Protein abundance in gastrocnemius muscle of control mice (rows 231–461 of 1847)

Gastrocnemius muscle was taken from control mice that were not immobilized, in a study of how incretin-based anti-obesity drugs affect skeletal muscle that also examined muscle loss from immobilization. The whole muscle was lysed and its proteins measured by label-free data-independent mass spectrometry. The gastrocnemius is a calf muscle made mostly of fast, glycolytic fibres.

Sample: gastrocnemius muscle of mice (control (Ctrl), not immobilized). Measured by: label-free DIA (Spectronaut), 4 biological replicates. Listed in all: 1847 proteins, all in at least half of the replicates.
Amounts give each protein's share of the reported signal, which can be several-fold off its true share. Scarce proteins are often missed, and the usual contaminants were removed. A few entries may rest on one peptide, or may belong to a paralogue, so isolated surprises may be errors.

* Neurofilament light polypeptide (Nefl); 200 ppm
* Myosin-10 (Myh10); 200 ppm
* NADH dehydrogenase [ubiquinone] 1 alpha subcomplex subunit 13 (Ndufa13); 190 ppm
* NADH dehydrogenase [ubiquinone] 1 alpha subcomplex subunit 10, mitochondrial (Ndufa10); 190 ppm
* Serotransferrin (Tf); 190 ppm
* Tripartite motif-containing protein 72 (Trim72); 190 ppm
* Peroxisomal multifunctional enzyme type 2 (Hsd17b4); 190 ppm
* Fibrillin-1 (Fbn1); 190 ppm
* Small ribosomal subunit protein uS3 (Rps3); 190 ppm
* Ubiquitin-like FUBI-ribosomal protein eS30 fusion protein (Fau); 190 ppm
* Peroxiredoxin-6 (Prdx6); 190 ppm
* Trimeric intracellular cation channel type A (Tmem38a); 180 ppm
* NADH dehydrogenase [ubiquinone] iron-sulfur protein 3, mitochondrial (Ndufs3); 180 ppm
* NADH dehydrogenase [ubiquinone] flavoprotein 1, mitochondrial (Ndufv1); 180 ppm
* Myosin light chain kinase 2, skeletal/cardiac muscle (Mylk2); 180 ppm
* Low molecular weight phosphotyrosine protein phosphatase (Acp1); 180 ppm
* Fat storage-inducing transmembrane protein 1 (Fitm1); 180 ppm
* PRA1 family protein 3 (Arl6ip5); 170 ppm
* MICOS complex subunit Mic26 (Apoo); 170 ppm
* Sulfite oxidase, mitochondrial (Suox); 170 ppm
* NADH dehydrogenase [ubiquinone] 1 alpha subcomplex subunit 2 (Ndufa2); 170 ppm
* Hemopexin (Hpx); 170 ppm
* Small ribosomal subunit protein uS2 (Rpsa); 170 ppm
* Elongation factor 1-delta (Eef1d); 170 ppm
* Acetyl-CoA acetyltransferase, mitochondrial (Acat1); 170 ppm
* NADH-cytochrome b5 reductase 1 (Cyb5r1); 160 ppm
* Voltage-dependent L-type calcium channel subunit beta-2 (Cacnb2); 160 ppm
* Aldehyde dehydrogenase, mitochondrial (Aldh2); 160 ppm
* Collagen alpha-2(IV) chain (Col4a2); 160 ppm
* Small ribosomal subunit protein uS4 (Rps9); 160 ppm
* NADH dehydrogenase [ubiquinone] iron-sulfur protein 2, mitochondrial (Ndufs2); 160 ppm
* Phosphorylase b kinase regulatory subunit alpha, skeletal muscle isoform (Phka1); 160 ppm
* Fatty acid synthase (Fasn); 160 ppm, seen in 2 of 4
* Protein disulfide-isomerase (P4hb); 160 ppm
* Ferritin light chain 1 (Ftl1); 160 ppm
* Collagen alpha-1(I) chain (Col1a1); 160 ppm
* Adenylate kinase 2, mitochondrial (Ak2); 160 ppm
* Cadherin-13 (Cdh13); 160 ppm
* Carnitine O-palmitoyltransferase 1, muscle isoform (Cpt1b); 160 ppm
* ATP synthase F(1) complex subunit epsilon, mitochondrial (Atp5f1e); 160 ppm
* Alpha-1-antitrypsin 1-1 (Serpina1a); 150 ppm
* Perilipin-4 (Plin4); 150 ppm
* Voltage-dependent L-type calcium channel subunit beta-1 (Cacnb1); 150 ppm
* Alpha-actinin-1 (Actn1); 150 ppm
* Ubiquitin-conjugating enzyme E2 N (Ube2n); 150 ppm
* Cytochrome b-c1 complex subunit 9 (Uqcr10); 150 ppm
* Prelamin-A/C (Lmna); 150 ppm
* SH3 domain-binding glutamic acid-rich protein (Sh3bgr); 150 ppm
* Inositol hexakisphosphate and diphosphoinositol-pentakisphosphate kinase 1 (Ppip5k1); 150 ppm
* Tripeptidyl-peptidase 1 (Tpp1); 150 ppm
* Enoyl-CoA delta isomerase 1, mitochondrial (Eci1); 150 ppm
* Ras-related C3 botulinum toxin substrate 1 (Rac1); 150 ppm
* Synaptophysin-like protein 2 (Sypl2); 150 ppm
* Electron transfer flavoprotein-ubiquinone oxidoreductase, mitochondrial (Etfdh); 140 ppm
* Mitochondrial carnitine/acylcarnitine carrier protein (Slc25a20); 140 ppm
* Acylphosphatase-2 (Acyp2); 140 ppm
* NADP-dependent malic enzyme (Me1); 140 ppm
* Eukaryotic initiation factor 4A-I (Eif4a1); 140 ppm
* Vacuolar protein sorting-associated protein 29 (Vps29); 140 ppm
* Decorin (Dcn); 140 ppm
* Carnitine O-acetyltransferase (Crat); 140 ppm
* Alpha-crystallin B chain (Cryab); 140 ppm
* Reticulon-4 (Rtn4); 140 ppm
* Glutamine amidotransferase-like class 1 domain-containing protein 3, mitochondrial (Gatd3); 140 ppm
* Vesicle-associated membrane protein-associated protein B (Vapb); 140 ppm
* Caveolae-associated protein 1 (Cavin1); 140 ppm
* (3R)-3-hydroxyacyl-CoA dehydrogenase (Hsd17b8); 140 ppm
* Ras-related protein Rab-1A (Rab1a); 140 ppm
* Phosphatidylinositol-3-phosphatase SAC1 (Sacm1l); 140 ppm
* Sepiapterin reductase (Spr); 140 ppm
* Enoyl-CoA hydratase, mitochondrial (Echs1); 140 ppm
* NADH dehydrogenase [ubiquinone] 1 beta subcomplex subunit 7 (Ndufb7); 140 ppm
* Endoplasmic reticulum chaperone BiP (Hspa5); 130 ppm
* Prohibitin-2 (Phb2); 130 ppm
* Eukaryotic translation initiation factor 3 subunit C (Eif3c); 130 ppm
* Annexin A2 (Anxa2); 130 ppm
* Apolipoprotein A-I (Apoa1); 130 ppm
* DNA repair protein complementing XP-C cells homolog (Xpc); 130 ppm
* Elongation factor 1-gamma (Eef1g); 130 ppm
* Wolframin (Wfs1); 130 ppm
* Aspartyl/asparaginyl beta-hydroxylase (Asph); 130 ppm
* Cysteine-rich protein 1 (Crip1); 130 ppm
* Synaptopodin 2-like protein (Synpo2l); 130 ppm
* Calcium/calmodulin-dependent protein kinase type II subunit alpha (Camk2a); 130 ppm
* Carboxymethylenebutenolidase homolog (Cmbl); 130 ppm
* Peptidyl-prolyl cis-trans isomerase A (Ppia); 130 ppm
* EH domain-containing protein 2 (Ehd2); 130 ppm
* Large ribosomal subunit protein eL22 (Rpl22); 130 ppm
* Aquaporin-1 (Aqp1); 130 ppm
* Platelet glycoprotein 4 (Cd36); 130 ppm
* Large ribosomal subunit protein eL18 (Rpl18); 120 ppm
* Mth938 domain-containing protein (Aamdc); 120 ppm
* Large ribosomal subunit protein eL36 (Rpl36); 120 ppm
* Lumican (Lum); 120 ppm
* Voltage-dependent calcium channel subunit alpha-2/delta-1 (Cacna2d1); 120 ppm
* Voltage-dependent L-type calcium channel subunit alpha-1S (Cacna1s); 120 ppm
* Mitogen-activated protein kinase 14 (Mapk14); 120 ppm
* Four and a half LIM domains protein 3 (Fhl3); 120 ppm
* Protein phosphatase 1 regulatory subunit 3A (Ppp1r3a); 120 ppm
* Basigin (Bsg); 120 ppm
* Calpain-2 catalytic subunit (Capn2); 120 ppm
* Histone H1.5 (H1-5); 120 ppm
* Ankyrin-1 (Ank1); 120 ppm
* Serine/threonine-protein kinase pim-1 (Pim1); 120 ppm
* Proline-rich protein 33 (Prr33); 120 ppm
* Histone H1.3 (H1-3); 120 ppm
* Cathepsin D (Ctsd); 120 ppm
* Glutathione S-transferase omega-1 (Gsto1); 120 ppm
* Junctophilin-1 (Jph1); 120 ppm
* Lactoylglutathione lyase (Glo1); 120 ppm
* LIM and cysteine-rich domains protein 1 (Lmcd1); 120 ppm
* Pregnancy zone protein (Pzp); 120 ppm
* Profilin-2 (Pfn2); 120 ppm
* Prolargin (Prelp); 110 ppm
* MICOS complex subunit Mic19 (Chchd3); 110 ppm
* Myelin basic protein (Mbp); 110 ppm
* Prohibitin 1 (Phb1); 110 ppm
* Proteasome subunit alpha type-1 (Psma1); 110 ppm
* NADH dehydrogenase [ubiquinone] flavoprotein 2, mitochondrial (Ndufv2); 110 ppm
* cAMP-dependent protein kinase catalytic subunit alpha (Prkaca); 110 ppm
* Ubiquitin-conjugating enzyme E2 variant 1 (Ube2v1); 110 ppm
* Glyoxylate reductase/hydroxypyruvate reductase (Grhpr); 110 ppm
* NADH dehydrogenase [ubiquinone] 1 beta subcomplex subunit 9 (Ndufb9); 110 ppm
* Protein-glutamine gamma-glutamyltransferase 2 (Tgm2); 110 ppm
* Calnexin (Canx); 110 ppm
* Acyl-CoA dehydrogenase family member 10 (Acad10); 110 ppm
* Signal recognition particle subunit SRP68 (Srp68); 110 ppm
* GTP-binding nuclear protein Ran (Ran); 110 ppm
* Large ribosomal subunit protein eL14 (Rpl14); 110 ppm
* 14-3-3 protein zeta/delta (Ywhaz); 110 ppm
* Hexokinase-2 (Hk2); 110 ppm
* GMP reductase 1 (Gmpr); 110 ppm
* Obg-like ATPase 1 (Ola1); 110 ppm
* Carnitine O-palmitoyltransferase 2, mitochondrial (Cpt2); 110 ppm
* Telethonin (Tcap); 100 ppm
* Synemin (Synm); 100 ppm
* Small ribosomal subunit protein eS25 (Rps25); 100 ppm
* Dehydrogenase/reductase SDR family member 7C (Dhrs7c); 100 ppm
* Periaxin (Prx); 100 ppm
* Haloacid dehalogenase-like hydrolase domain-containing protein 2 (Hdhd2); 100 ppm
* Serine/threonine-protein phosphatase 2A 65 kDa regulatory subunit A alpha isoform (Ppp2r1a); 100 ppm
* Methylmalonate-semialdehyde/malonate-semialdehyde dehydrogenase [acylating], mitochondrial (Aldh6a1); 100 ppm
* Serine protease inhibitor A3K (Serpina3k); 100 ppm
* Small ribosomal subunit protein eS21 (Rps21); 100 ppm
* 14-3-3 protein epsilon (Ywhae); 100 ppm
* NADH dehydrogenase [ubiquinone] 1 alpha subcomplex subunit 12 (Ndufa12); 100 ppm
* Short-chain specific acyl-CoA dehydrogenase, mitochondrial (Acads); 100 ppm
* Sorting and assembly machinery component 50 homolog (Samm50); 100 ppm
* Troponin I, slow skeletal muscle (Tnni1); 100 ppm
* 3-hydroxyacyl-CoA dehydrogenase type-2 (Hsd17b10); 99 ppm
* Acyl-coenzyme A thioesterase 2, mitochondrial (Acot2); 99 ppm
* Alcohol dehydrogenase class-3 (Adh5); 99 ppm
* Rab GDP dissociation inhibitor beta (Gdi2); 99 ppm
* Large ribosomal subunit protein eL6 (Rpl6); 99 ppm
* Kelch-like protein 40 (Klhl40); 98 ppm
* Small ribosomal subunit protein uS5 (Rps2); 97 ppm
* Mitochondrial carrier homolog 2 (Mtch2); 97 ppm
* Acyl-coenzyme A thioesterase 13 (Acot13); 97 ppm
* Thioredoxin (Txn); 96 ppm
* Laminin subunit gamma-1 (Lamc1); 96 ppm
* Nicotinamide phosphoribosyltransferase (Nampt); 95 ppm
* NADH dehydrogenase [ubiquinone] 1 beta subcomplex subunit 11, mitochondrial (Ndufb11); 95 ppm
* Nuclear transport factor 2 (Nutf2); 94 ppm
* Acyl-protein thioesterase 1 (Lypla1); 94 ppm
* Delta(3,5)-Delta(2,4)-dienoyl-CoA isomerase, mitochondrial (Ech1); 94 ppm
* Annexin A11 (Anxa11); 93 ppm
* Transgelin (Tagln); 92 ppm
* Myosin regulatory light polypeptide 9 (Myl9); 92 ppm
* Adenosylhomocysteinase (Ahcy); 92 ppm
* Large ribosomal subunit protein uL10 (Rplp0); 92 ppm
* Serine/threonine-protein phosphatase PP1-beta catalytic subunit (Ppp1cb); 92 ppm
* Pyruvate dehydrogenase protein X component, mitochondrial (Pdhx); 92 ppm
* Eukaryotic translation initiation factor 5A-1 (Eif5a); 91 ppm
* NADH dehydrogenase [ubiquinone] 1 alpha subcomplex subunit 9, mitochondrial (Ndufa9); 91 ppm
* Translationally-controlled tumor protein (Tpt1); 90 ppm
* Ubiquitin-conjugating enzyme E2 D3 (Ube2d3/Ube2d2); 90 ppm
* Tropomodulin-1 (Tmod1); 89 ppm
* NADH dehydrogenase [ubiquinone] 1 beta subcomplex subunit 3 (Ndufb3); 89 ppm
* Cullin-4A (Cul4a); 89 ppm
* Small ribosomal subunit protein uS13 (Rps18); 89 ppm
* NADH dehydrogenase [ubiquinone] 1 beta subcomplex subunit 4 (Ndufb4); 89 ppm
* Heat shock protein beta-8 (Hspb8); 88 ppm
* Adiponectin (Adipoq); 87 ppm
* NADH dehydrogenase [ubiquinone] 1 subunit C2 (Ndufc2); 87 ppm
* Radixin (Rdx); 87 ppm
* Sarcoplasmic/endoplasmic reticulum calcium ATPase 2 (Atp2a2); 86 ppm
* Methionine-R-sulfoxide reductase B3, mitochondrial (Msrb3); 86 ppm
* Histone H1.4 (H1-4); 86 ppm
* Serpin H1 (Serpinh1); 85 ppm
* Small ribosomal subunit protein uS15 (Rps13); 85 ppm
* Cytochrome b-c1 complex subunit 6, mitochondrial (Uqcrh); 85 ppm
* Nidogen-1 (Nid1); 85 ppm
* Cytochrome c oxidase subunit 7C, mitochondrial (Cox7c); 84 ppm
* Heterogeneous nuclear ribonucleoproteins A2/B1 (Hnrnpa2b1); 84 ppm
* Large ribosomal subunit protein eL38 (Rpl38); 84 ppm
* Sodium/potassium-transporting ATPase subunit alpha-1 (Atp1a1); 84 ppm
* cAMP-dependent protein kinase type II-alpha regulatory subunit (Prkar2a); 84 ppm
* Ubiquinone biosynthesis monooxygenase COQ6, mitochondrial (Coq6); 83 ppm
* Voltage-gated monoatomic cation channel TMEM109 (Tmem109); 83 ppm
* Alpha-1-syntrophin (Snta1); 83 ppm
* 14 kDa phosphohistidine phosphatase (Phpt1); 82 ppm
* Small COPII coat GTPase SAR1A (Sar1a); 82 ppm
* Ubiquitin carboxyl-terminal hydrolase 5 (Usp5); 82 ppm
* Ras-related protein Rab-11B (Rab11b); 81 ppm
* Carbonyl reductase [NADPH] 1 (Cbr1); 81 ppm
* Protein mono-ADP-ribosyltransferase PARP14 (Parp14); 81 ppm
* Triadin (Trdn); 79 ppm
* Laminin subunit alpha-2 (Lama2); 79 ppm
* Isovaleryl-CoA dehydrogenase, mitochondrial (Ivd); 79 ppm
* Dolichyl-diphosphooligosaccharide--protein glycosyltransferase 48 kDa subunit (Ddost); 79 ppm
* Carbonic anhydrase 1 (Ca1); 79 ppm
* Serine/threonine-protein phosphatase 2A catalytic subunit beta isoform (Ppp2cb/Ppp2ca); 79 ppm
* Isocitrate dehydrogenase [NADP] cytoplasmic (Idh1); 78 ppm
* NADH dehydrogenase [ubiquinone] 1 beta subcomplex subunit 6 (Ndufb6); 78 ppm
* Large ribosomal subunit protein uL15 (Rpl27a); 78 ppm
* Dystrophin (Dmd); 78 ppm
* Echinoderm microtubule-associated protein-like 1 (Eml1); 77 ppm
* NADH dehydrogenase [ubiquinone] 1 alpha subcomplex subunit 6 (Ndufa6); 77 ppm
* Ubiquitin-like modifier-activating enzyme 1 (Uba1); 77 ppm
* Asporin (Aspn); 76 ppm
* NADH dehydrogenase [ubiquinone] 1 alpha subcomplex subunit 5 (Ndufa5); 76 ppm
* Atlastin-2 (Atl2); 76 ppm
* Propionyl-CoA carboxylase alpha chain, mitochondrial (Pcca); 76 ppm
* Large ribosomal subunit protein eL30 (Rpl30); 75 ppm
* Calpain-1 catalytic subunit (Capn1); 75 ppm
* CDGSH iron-sulfur domain-containing protein 1 (Cisd1); 75 ppm
* Succinyl-CoA:3-ketoacid coenzyme A transferase 1, mitochondrial (Oxct1); 75 ppm
* ATP synthase F(0) complex subunit k, mitochondrial (Atp5mk); 74 ppm
* Phenylalanine--tRNA ligase alpha subunit (Farsa); 74 ppm
* Dihydropteridine reductase (Qdpr); 73 ppm
* Mimecan (Ogn); 73 ppm